Title: HADHA, Hydroxyacyl-CoA dehydrogenase trifunctional multienzyme complex subunit alpha, Chlorocebus sabaeus [A0A0D9R8Q2]

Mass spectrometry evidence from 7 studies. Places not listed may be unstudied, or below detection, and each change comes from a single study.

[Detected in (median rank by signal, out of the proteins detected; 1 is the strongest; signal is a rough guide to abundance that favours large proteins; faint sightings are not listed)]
• Vero E6 cells	rank 360 of 5100 (2 studies, 340 to 380)
• COS-7 cells	rank 470 of 7900 (1 study)
• Vero E6 cells (Chlorocebus sabaeus with Severe acute respiratory syndrome coronavirus 2)	rank 370 of 2900 (6 studies, 87 to 440)